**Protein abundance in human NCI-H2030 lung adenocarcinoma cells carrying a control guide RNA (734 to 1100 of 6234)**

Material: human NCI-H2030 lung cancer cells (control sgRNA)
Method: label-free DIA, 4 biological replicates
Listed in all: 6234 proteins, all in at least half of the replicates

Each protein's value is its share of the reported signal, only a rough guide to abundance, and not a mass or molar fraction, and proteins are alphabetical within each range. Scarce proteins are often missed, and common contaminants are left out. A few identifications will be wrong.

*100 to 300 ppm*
AAAS (Aladin) [Q9NRG9]
ABCB6 (ATP-binding cassette sub-family B member 6) [Q9NP58]
ABCF1 (ATP-binding cassette sub-family F member 1) [Q8NE71]
ACACA (Acetyl-CoA carboxylase 1) [Q13085]
ACADM (Medium-chain specific acyl-CoA dehydrogenase, mitochondrial) [P11310]
ACP1 (Low molecular weight phosphotyrosine protein phosphatase) [P24666]
ACSL3 (Fatty acid CoA ligase Acsl3) [O95573]
ACSL4/ACSL3 (Long-chain-fatty-acid--CoA ligase 4) [O60488]
ACSS2 (Acetyl-coenzyme A synthetase, cytoplasmic) [Q9NR19]
ACTA1 (Actin, alpha skeletal muscle) [P68133]
ACTG2 (Actin, gamma-enteric smooth muscle) [P63267]
ACYP1 (Acylphosphatase-1) [P07311]
ADAR (Double-stranded RNA-specific adenosine deaminase) [P55265]
ADH5 (Alcohol dehydrogenase class-3) [P11766]
ADRM1 (Proteasomal ubiquitin receptor ADRM1) [Q16186]
ADSL (Adenylosuccinate lyase) [P30566]
ADSS2 (Adenylosuccinate synthetase isozyme 2) [P30520]
AGFG1 (Arf-GAP domain and FG repeat-containing protein 1) [P52594]
AIFM1 (Apoptosis-inducing factor 1, mitochondrial) [O95831]
AIMP1 (Aminoacyl tRNA synthase complex-interacting multifunctional protein 1) [Q12904]
AIMP2 (Aminoacyl tRNA synthase complex-interacting multifunctional protein 2) [Q13155]
AKR1B10 (Aldo-keto reductase family 1 member B10) [O60218]
ALDH1A1 (Aldehyde dehydrogenase 1A1) [P00352]
ALDH3A2 (Aldehyde dehydrogenase family 3 member A2) [P51648]
ALDH4A1 (Delta-1-pyrroline-5-carboxylate dehydrogenase, mitochondrial) [P30038]
ALDH9A1 (4-trimethylaminobutyraldehyde dehydrogenase) [P49189]
ANXA4 (Annexin A4) [P09525]
AP1B1 (AP-1 complex subunit beta-1) [Q10567]
AP2M1 (AP-2 complex subunit mu) [Q96CW1]
AP2S1 (AP-2 complex subunit sigma) [P53680]
AP3B1 (AP-3 complex subunit beta-1) [O00203]
APH1A (Gamma-secretase subunit APH-1A) [Q96BI3]
APMAP (Adipocyte plasma membrane-associated protein) [Q9HDC9]
ARCN1 (Coatomer subunit delta) [P48444]
ARF6 (ADP-ribosylation factor 6) [P62330]
ARL3 (ADP-ribosylation factor-like protein 3) [P36405]
ATP5IF1 (ATPase inhibitor, mitochondrial) [Q9UII2]
ATP5MC1/ATP5MC3/ATP5MC2 (ATP synthase F(0) complex subunit C1, mitochondrial) [P05496]
ATP5ME (ATP synthase F(0) complex subunit e, mitochondrial) [P56385]
ATP5MJ (ATP synthase F(0) complex subunit j, mitochondrial) [P56378]
ATP6V0D1 (V-type proton ATPase subunit d 1) [P61421]
ATP6V1A (V-type proton ATPase catalytic subunit A) [P38606]
ATXN10 (Ataxin-10) [Q9UBB4]
BAG2 (BAG family molecular chaperone regulator 2) [O95816]
BAG6 (Large proline-rich protein BAG6) [P46379]
BAX (Apoptosis regulator BAX) [Q07812]
BTF3L4 (Transcription factor BTF3 homolog 4) [Q96K17]
BZW1 (eIF5-mimic protein 2) [Q7L1Q6]
C11orf98 (Uncharacterized protein C11orf98) [E9PRG8]
CA2 (Carbonic anhydrase 2) [P00918]
CACYBP (Calcyclin-binding protein) [Q9HB71]
CAD (Multifunctional protein CAD) [P27708]
CAND1 (Cullin-associated NEDD8-dissociated protein 1) [Q86VP6]
CAPN1 (Calpain-1 catalytic subunit) [P07384]
CAPNS1 (Calpain small subunit 1) [P04632]
CAPRIN1 (Caprin-1) [Q14444]
CARHSP1 (Calcium-regulated heat-stable protein 1) [Q9Y2V2]
CAV1 (Caveolin-1) [Q03135]
CBX1 (Chromobox protein homolog 1) [P83916]
CBX3 (Chromobox protein homolog 3) [Q13185]
CDK1 (Cyclin-dependent kinase 1) [P06493]
CDV3 (Protein CDV3 homolog) [Q9UKY7]
CFL2 (Cofilin-2) [Q9Y281]
CHCHD3 (MICOS complex subunit MIC19) [Q9NX63]
CHMP2A (Charged multivesicular body protein 2a) [O43633]
CHMP5 (Charged multivesicular body protein 5) [Q9NZZ3]
CHP1 (Calcineurin B homologous protein 1) [Q99653]
CIAPIN1 (Anamorsin) [Q6FI81]
CIRBP (Cold-inducible RNA-binding protein) [Q14011]
CKAP4 (Cytoskeleton-associated protein 4) [Q07065]
CLTB (Clathrin light chain B) [P09497]
CMPK1 (UMP-CMP kinase) [P30085]
CNPY2 (Protein canopy homolog 2) [Q9Y2B0]
COLGALT1 (Procollagen galactosyltransferase 1) [Q8NBJ5]
COMT (Catechol O-methyltransferase) [P21964]
COPB2 (Coatomer subunit beta') [P35606]
COPE (Coatomer subunit epsilon) [O14579]
COPZ1 (Coatomer subunit zeta-1) [P61923]
CORO1B (Coronin-1B) [Q9BR76]
COX5A (Cytochrome c oxidase subunit 5A, mitochondrial) [P20674]
CPNE3 (Copine-3) [O75131]
CPT1A (Carnitine O-palmitoyltransferase 1, liver isoform) [P50416]
CRKL (Crk-like protein) [P46109]
CSNK2B (Casein kinase II subunit beta) [P67870]
CTSA (Lysosomal protective protein) [P10619]
CTSB (Cathepsin B) [P07858]
CTSD (Cathepsin D) [P07339]
CTSL (Procathepsin L) [P07711]
CUL2 (Cullin-2) [Q13617]
CYB5R3 (NADH-cytochrome b5 reductase 3) [P00387]
CYCS (Cytochrome c) [P99999]
CYRIB (CYFIP-related Rac1 interactor B) [Q9NUQ9]
DAD1 (Dolichyl-diphosphooligosaccharide--protein glycosyltransferase subunit DAD1) [P61803]
DAZAP1 (DAZ-associated protein 1) [Q96EP5]
DBN1 (Drebrin) [Q16643]
DCTN2 (Dynactin subunit 2) [Q13561]
DDB1 (DNA damage-binding protein 1) [Q16531]
DDX19A (ATP-dependent RNA helicase DDX19A) [Q9NUU7]
DDX39A (ATP-dependent RNA helicase DDX39A) [O00148]
DHX15 (ATP-dependent RNA helicase DHX15) [O43143]
DNAJB6 (DnaJ homolog subfamily B member 6) [O75190]
DNAJC8 (DnaJ homolog subfamily C member 8) [O75937]
DNM2/DNM1 (Dynamin-2) [P50570]
DOHH (Deoxyhypusine hydroxylase) [Q9BU89]
DPP3 (Dipeptidyl peptidase 3) [Q9NY33]
DSTN (Destrin) [P60981]
DYNLL1 (Dynein light chain 1, cytoplasmic) [P63167]
DYNLRB1 (Dynein light chain roadblock-type 1) [Q9NP97]
ECI2 (Enoyl-CoA delta isomerase 2) [O75521]
EDC4 (Enhancer of mRNA-decapping protein 4) [Q6P2E9]
EDF1 (Endothelial differentiation-related factor 1) [O60869]
EEF1E1 (Eukaryotic translation elongation factor 1 epsilon-1) [O43324]
EFHD2 (EF-hand domain-containing protein D2) [Q96C19]
EFTUD2 (116 kDa U5 small nuclear ribonucleoprotein component) [Q15029]
EIF3F (Eukaryotic translation initiation factor 3 subunit F) [O00303]
EIF3H (Eukaryotic translation initiation factor 3 subunit H) [O15372]
EIF3J (Eukaryotic translation initiation factor 3 subunit J) [O75822]
EIF4G3/EIF4G1 (Eukaryotic translation initiation factor 4 gamma 3) [O43432]
EIF5B (Eukaryotic translation initiation factor 5B) [O60841]
ERLIN1 (Erlin-1) [O75477]
ERP44 (Endoplasmic reticulum resident protein 44) [Q9BS26]
FADS2 (Acyl-CoA 6-desaturase) [O95864]
FAM136A (Protein FAM136A) [Q96C01]
FAM98B (Protein FAM98B) [Q52LJ0]
FARSA (Phenylalanine--tRNA ligase alpha subunit) [Q9Y285]
FBXO2 (F-box only protein 2) [Q9UK22]
FECH (Ferrochelatase, mitochondrial) [P22830]
FEN1 (Flap endonuclease 1) [P39748]
FHL1 (Four and a half LIM domains protein 1) [Q13642]
FLT1 (Vascular endothelial growth factor receptor 1) [P17948]
FTL (Ferritin light chain) [P02792]
G3BP1 (Ras GTPase-activating protein-binding protein 1) [Q13283]
GALE (UDP-glucose 4-epimerase) [Q14376]
GARS1 (Glycine--tRNA ligase) [P41250]
GATD3 (Glutamine amidotransferase-like class 1 domain-containing protein 3, mitochondrial) [P0DPI2]
GBE1 (1,4-alpha-glucan-branching enzyme) [Q04446]
GCLM (Glutamate--cysteine ligase regulatory subunit) [P48507]
GCN1 (Stalled ribosome sensor GCN1) [Q92616]
GDI1 (Rab GDP dissociation inhibitor alpha) [P31150]
GET3 (ATPase GET3) [O43681]
GGH (Gamma-glutamyl hydrolase) [Q92820]
GLOD4 (Glyoxalase domain-containing protein 4) [Q9HC38]
GLS (Glutaminase kidney isoform, mitochondrial) [O94925]
GMPR2 (GMP reductase 2) [Q9P2T1]
GNAI1 (Guanine nucleotide-binding protein G(i) subunit alpha-1) [P63096]
GNAI3 (Guanine nucleotide-binding protein G(i) subunit alpha-3) [P08754]
GNAS (Guanine nucleotide-binding protein G(s) subunit alpha isoforms short) [P63092]
GNPDA1 (Glucosamine-6-phosphate deaminase 1) [P46926]
GPRC5A (Retinoic acid-induced protein 3) [Q8NFJ5]
GRPEL1 (GrpE protein homolog 1, mitochondrial) [Q9HAV7]
GSN (Gelsolin) [P06396]
GSPT1 (Eukaryotic peptide chain release factor GTP-binding subunit ERF3A) [P15170]
GSTK1 (Glutathione S-transferase kappa 1) [Q9Y2Q3]
GSTT1 (Glutathione S-transferase theta-1) [P30711]
GTPBP4 (GTP-binding protein 4) [Q9BZE4]
GYG1 (Glycogenin-1) [P46976]
HAT1 (Histone acetyltransferase type B catalytic subunit) [O14929]
HAUS6 (HAUS augmin-like complex subunit 6) [Q7Z4H7]
HDGFL2 (Hepatoma-derived growth factor-related protein 2) [Q7Z4V5]
HDLBP (Vigilin) [Q00341]
HEXA (Beta-hexosaminidase subunit alpha) [P06865]
HEXB (Beta-hexosaminidase subunit beta) [P07686]
HGS (Hepatocyte growth factor-regulated tyrosine kinase substrate) [O14964]
HK1 (Hexokinase-1) [P19367]
HMGN4 (High mobility group nucleosome-binding domain-containing protein 4) [O00479]
HNRNPH2 (Heterogeneous nuclear ribonucleoprotein H2) [P55795]
HNRNPUL1 (Heterogeneous nuclear ribonucleoprotein U-like protein 1) [Q9BUJ2]
HNRNPUL2 (Heterogeneous nuclear ribonucleoprotein U-like protein 2) [Q1KMD3]
HSD17B4 (Peroxisomal multifunctional enzyme type 2) [P51659]
HSPBP1 (Hsp70-binding protein 1) [Q9NZL4]
HSPH1 (Heat shock protein 105 kDa) [Q92598]
IARS1 (Isoleucine--tRNA ligase, cytoplasmic) [P41252]
IARS2 (Isoleucine--tRNA ligase, mitochondrial) [Q9NSE4]
IDH3A (Isocitrate dehydrogenase [NAD] subunit alpha, mitochondrial) [P50213]
IMPA1 (Inositol monophosphatase 1) [P29218]
IPO4 (Importin-4) [Q8TEX9]
IPO5/RANBP6 (Importin-5) [O00410]
IPO7 (Importin-7) [O95373]
IST1 (IST1 homolog) [P53990]
KIF5B (Kinesin-1 heavy chain) [P33176]
KTN1 (Kinectin) [Q86UP2]
KYNU (Kynureninase) [Q16719]
LAMP1 (Lysosome-associated membrane glycoprotein 1) [P11279]
LARP1 (La-related protein 1) [Q6PKG0]
LETM1 (Mitochondrial proton/calcium exchanger protein) [O95202]
MANF (Mesencephalic astrocyte-derived neurotrophic factor) [P55145]
MAP3K20 (Mitogen-activated protein kinase kinase kinase 20) [Q9NYL2]
MAT2A (S-adenosylmethionine synthase isoform type-2) [P31153]
MATR3 (Matrin-3) [P43243]
MCM2 (DNA replication licensing factor MCM2) [P49736]
MCM4 (DNA replication licensing factor MCM4) [P33991]
MCM5 (DNA replication licensing factor MCM5) [P33992]
MCM6 (DNA replication licensing factor MCM6) [Q14566]
ME2 (NAD-dependent malic enzyme, mitochondrial) [P23368]
MTDH (Protein LYRIC) [Q86UE4]
MYG1 (MYG1 exonuclease) [Q9HB07]
MYH10 (Myosin-10) [P35580]
NACC1 (Nucleus accumbens-associated protein 1) [Q96RE7]
NANS (N-acetylneuraminate-9-phosphate synthase) [Q9NR45]
NCSTN (Nicastrin) [Q92542]
NDRG3 (Protein NDRG3) [Q9UGV2]
NDUFA13 (NADH dehydrogenase [ubiquinone] 1 alpha subcomplex subunit 13) [Q9P0J0]
NDUFB4 (NADH dehydrogenase [ubiquinone] 1 beta subcomplex subunit 4) [O95168]
NDUFC2 (NADH dehydrogenase [ubiquinone] 1 subunit C2) [O95298]
NDUFS1 (NADH-ubiquinone oxidoreductase 75 kDa subunit, mitochondrial) [P28331]
NDUFS2 (NADH dehydrogenase [ubiquinone] iron-sulfur protein 2, mitochondrial) [O75306]
NFRKB (Nuclear factor related to kappa-B-binding protein) [Q6P4R8]
NIPSNAP1 (Protein NipSnap homolog 1) [Q9BPW8]
NLN (Neurolysin, mitochondrial) [Q9BYT8]
NME2 (Nucleoside diphosphate kinase B) [P22392]
NOLC1 (Nucleolar and coiled-body phosphoprotein 1) [Q14978]
NOP2 (28S rRNA (cytosine(4447)-C(5))-methyltransferase) [P46087]
NOP56 (Nucleolar protein 56) [O00567]
NSUN2 (RNA cytosine C(5)-methyltransferase NSUN2) [Q08J23]
NUDCD2 (NudC domain-containing protein 2) [Q8WVJ2]
NUDT3 (Diphosphoinositol polyphosphate phosphohydrolase 1) [O95989]
NUP214 (Nuclear pore complex protein Nup214) [P35658]
NUP93 (Nuclear pore complex protein Nup93) [Q8N1F7]
OLA1 (Obg-like ATPase 1) [Q9NTK5]
OSGEP (tRNA N6-adenosine threonylcarbamoyltransferase) [Q9NPF4]
PABPN1 (Polyadenylate-binding protein 2) [Q86U42]
PACSIN3 (Protein kinase C and casein kinase substrate in neurons protein 3) [Q9UKS6]
PAFAH1B1 (Platelet-activating factor acetylhydrolase IB subunit beta) [P43034]
PAIP1 (Polyadenylate-binding protein-interacting protein 1) [Q9H074]
PAPSS2 (Bifunctional 3'-phosphoadenosine 5'-phosphosulfate synthase 2) [O95340]
PBDC1 (Protein PBDC1) [Q9BVG4]
PCMT1 (Protein-L-isoaspartate(D-aspartate) O-methyltransferase) [P22061]
PDAP1 (28 kDa heat- and acid-stable phosphoprotein) [Q13442]
PES1 (Pescadillo homolog) [O00541]
PFDN6 (Prefoldin subunit 6) [O15212]
PGAM5 (Serine/threonine-protein phosphatase PGAM5, mitochondrial) [Q96HS1]
PGP (Glycerol-3-phosphate phosphatase) [A6NDG6]
PIN4 (Peptidyl-prolyl cis-trans isomerase NIMA-interacting 4) [Q9Y237]
PITHD1 (PITH domain-containing protein 1) [Q9GZP4]
PLPP2 (Phospholipid phosphatase 2) [O43688]
PPP1CA (Serine/threonine-protein phosphatase PP1-alpha catalytic subunit) [P62136]
PPP1CB (Serine/threonine-protein phosphatase PP1-beta catalytic subunit) [P62140]
PRKACA (cAMP-dependent protein kinase catalytic subunit alpha) [P17612]
PRKAR1A (cAMP-dependent protein kinase type I-alpha regulatory subunit) [P10644]
PRMT5 (Protein arginine N-methyltransferase 5) [O14744]
PRPF8 (Pre-mRNA-processing-splicing factor 8) [Q6P2Q9]
PRPS1 (Ribose-phosphate pyrophosphokinase 1) [P60891]
PRPS2/PRPS1 (Ribose-phosphate pyrophosphokinase 2) [P11908]
PRRC2A (Protein PRRC2A) [P48634]
PSMB3 (Proteasome subunit beta type-3) [P49720]
PSMC3 (26S proteasome regulatory subunit 6A) [P17980]
PSMC6 (26S proteasome regulatory subunit 10B) [P62333]
PSMD11 (26S proteasome non-ATPase regulatory subunit 11) [O00231]
PSMD12 (26S proteasome non-ATPase regulatory subunit 12) [O00232]
PSMD3 (26S proteasome non-ATPase regulatory subunit 3) [O43242]
PSMD4 (26S proteasome non-ATPase regulatory subunit 4) [P55036]
PSMD7 (26S proteasome non-ATPase regulatory subunit 7) [P51665]
PSME3 (Proteasome activator complex subunit 3) [P61289]
PTBP2 (Polypyrimidine tract-binding protein 2) [Q9UKA9]
PUF60 (Poly(U)-binding-splicing factor PUF60) [Q9UHX1]
PVR (Poliovirus receptor) [P15151]
QARS1 (Glutamine--tRNA ligase) [P47897]
RAB14 (Ras-related protein Rab-14) [P61106]
RAB1B (Ras-related protein Rab-1B) [Q9H0U4]
RAB3D (Ras-related protein Rab-3D) [O95716]
RAB6A (Ras-related protein Rab-6A) [P20340]
RBBP7 (Histone-binding protein RBBP7) [Q16576]
RBM3 (RNA-binding protein 3) [P98179]
RBM39 (RNA-binding protein 39) [Q14498]
RBX1 (E3 ubiquitin-protein ligase RBX1) [P62877]
RCC1 (Regulator of chromosome condensation) [P18754]
RCC2 (Protein RCC2) [Q9P258]
RDH11 (Retinol dehydrogenase 11) [Q8TC12]
RECQL (ATP-dependent DNA helicase Q1) [P46063]
REEP5 (Receptor expression-enhancing protein 5) [Q00765]
RHOC (Rho-related GTP-binding protein RhoC) [P08134]
ROMO1 (Reactive oxygen species modulator 1) [P60602]
RPA1 (Replication protein A 70 kDa DNA-binding subunit) [P27694]
RPE (Ribulose-phosphate 3-epimerase) [Q96AT9]
RPL39/RPL39P5 (Large ribosomal subunit protein eL39) [P62891]
RRM2 (Ribonucleoside-diphosphate reductase subunit M2) [P31350]
RRP12 (RRP12-like protein) [Q5JTH9]
RTN3 (Reticulon-3) [O95197]
SAR1A (Small COPII coat GTPase SAR1A) [Q9NR31]
SARS1 (Serine--tRNA ligase, cytoplasmic) [P49591]
SBDS (Ribosome maturation protein SBDS) [Q9Y3A5]
SDF2L1 (Stromal cell-derived factor 2-like protein 1) [Q9HCN8]
SDHB (Succinate dehydrogenase [ubiquinone] iron-sulfur subunit, mitochondrial) [P21912]
SEC22B (Vesicle-trafficking protein SEC22b) [O75396]
SEC23A (Protein transport protein Sec23A) [Q15436]
SEC24C (Protein transport protein Sec24C) [P53992]
SEC61A1 (Protein transport protein Sec61 subunit alpha isoform 1) [P61619]
SEC61B (Protein transport protein Sec61 subunit beta) [P60468]
SEPTIN7 (Septin-7) [Q16181]
SERPINB8 (Serpin B8) [P50452]
SF3A2 (Splicing factor 3A subunit 2) [Q15428]
SF3A3 (Splicing factor 3A subunit 3) [Q12874]
SF3B1 (Splicing factor 3B subunit 1) [O75533]
SGTA (Small glutamine-rich tetratricopeptide repeat-containing protein alpha) [O43765]
SLC18B1 (MFS-type transporter SLC18B1) [Q6NT16]
SLC25A11 (Mitochondrial 2-oxoglutarate/malate carrier protein) [Q02978]
SLC25A24 (Mitochondrial adenyl nucleotide antiporter SLC25A24) [Q6NUK1]
SLC2A3 (Solute carrier family 2, facilitated glucose transporter member 3) [P11169]
SLC7A5 (Large neutral amino acids transporter small subunit 1) [Q01650]
SMCHD1 (Structural maintenance of chromosomes flexible hinge domain-containing protein 1) [A6NHR9]
SNRNP200 (U5 small nuclear ribonucleoprotein 200 kDa helicase) [O75643]
SNRNP40 (U5 small nuclear ribonucleoprotein 40 kDa protein) [Q96DI7]
SNRPA (U1 small nuclear ribonucleoprotein A) [P09012]
SNRPB2 (U2 small nuclear ribonucleoprotein B'') [P08579]
SNRPC (U1 small nuclear ribonucleoprotein C) [P09234]
SNRPD3 (Small nuclear ribonucleoprotein Sm D3) [P62318]
SNTB2 (Beta-2-syntrophin) [Q13425]
SNX12 (Sorting nexin-12) [Q9UMY4]
SNX3 (Sorting nexin-3) [O60493]
SOD2 (Superoxide dismutase [Mn], mitochondrial) [P04179]
SORD (Sorbitol dehydrogenase) [Q00796]
SRM (Spermidine synthase) [P19623]
SRRT (Serrate RNA effector molecule homolog) [Q9BXP5]
SRSF10 (Serine/arginine-rich splicing factor 10) [O75494]
SRSF9 (Serine/arginine-rich splicing factor 9) [Q13242]
STMN2 (Stathmin-2) [Q93045]
STT3B (Dolichyl-diphosphooligosaccharide--protein glycosyltransferase subunit STT3B) [Q8TCJ2]
SUMF2 (Inactive C-alpha-formylglycine-generating enzyme 2) [Q8NBJ7]
SUMO1 (Small ubiquitin-related modifier 1) [P63165]
SURF4 (Surfeit locus protein 4) [O15260]
SYNM (Synemin) [O15061]
TAPBP (Tapasin) [O15533]
TARDBP (TAR DNA-binding protein 43) [Q13148]
TCEA1 (Transcription elongation factor A protein 1) [P23193]
TCEAL3 (Transcription elongation factor A protein-like 3) [Q969E4]
TCOF1 (Treacle protein) [Q13428]
TECR (Very-long-chain enoyl-CoA reductase) [Q9NZ01]
TFAM (Transcription factor A, mitochondrial) [Q00059]
THRAP3 (Thyroid hormone receptor-associated protein 3) [Q9Y2W1]
TLN1 (Talin-1) [Q9Y490]
TM9SF4 (Transmembrane 9 superfamily member 4) [Q92544]
TMCO1 (Calcium load-activated calcium channel) [Q9UM00]
TMED2 (Transmembrane emp24 domain-containing protein 2) [Q15363]
TMED4 (Transmembrane emp24 domain-containing protein 4) [Q7Z7H5]
TNPO2 (Transportin-2) [O14787]
TOMM34 (Mitochondrial import receptor subunit TOM34) [Q15785]
TOP2A/TOP2B (DNA topoisomerase 2-alpha) [P11388]
TOR1AIP1 (Torsin-1A-interacting protein 1) [Q5JTV8]
TPD52 (Tumor protein D52) [P55327]
TRA2B (Transformer-2 protein homolog beta) [P62995]
TRIR (Telomerase RNA component interacting RNase) [Q9BQ61]
TRMT112 (Multifunctional methyltransferase subunit TRM112-like protein) [Q9UI30]
TTLL12 (Tubulin--tyrosine ligase-like protein 12) [Q14166]
TUBB6 (Tubulin beta-6 chain) [Q9BUF5]
TYMP (Thymidine phosphorylase) [P19971]
UAP1 (UDP-N-acetylhexosamine pyrophosphorylase) [Q16222]
UBA2 (SUMO-activating enzyme subunit 2) [Q9UBT2]
UBE2V2 (Ubiquitin-conjugating enzyme E2 variant 2) [Q15819]
UBTF (Nucleolar transcription factor 1) [P17480]
UFC1 (Ubiquitin-fold modifier-conjugating enzyme 1) [Q9Y3C8]
UGGT1 (UDP-glucose:glycoprotein glucosyltransferase 1) [Q9NYU2]
UPP1 (Uridine phosphorylase 1) [Q16831]
UQCRB (Cytochrome b-c1 complex subunit 7) [P14927]
UQCRQ (Cytochrome b-c1 complex subunit 8) [O14949]
USP14 (Ubiquitin carboxyl-terminal hydrolase 14) [P54578]
UTP20 (Small subunit processome component 20 homolog) [O75691]
UVRAG (UV radiation resistance-associated gene protein) [Q9P2Y5]
VAPB (Vesicle-associated membrane protein-associated protein B/C) [O95292]
VBP1 (Prefoldin subunit 3) [P61758]
VPS29 (Vacuolar protein sorting-associated protein 29) [Q9UBQ0]
WDR12 (Ribosome biogenesis protein WDR12) [Q9GZL7]
XPO1 (Exportin-1) [O14980]
YES1 (Tyrosine-protein kinase Yes) [P07947]
ZC3H14 (Zinc finger CCCH domain-containing protein 14) [Q6PJT7]
ZFR (Zinc finger RNA-binding protein) [Q96KR1]
ZHX3 (Zinc fingers and homeoboxes protein 3) [Q9H4I2]
ZNF25/ZNF248 (Zinc finger protein 25) [P17030]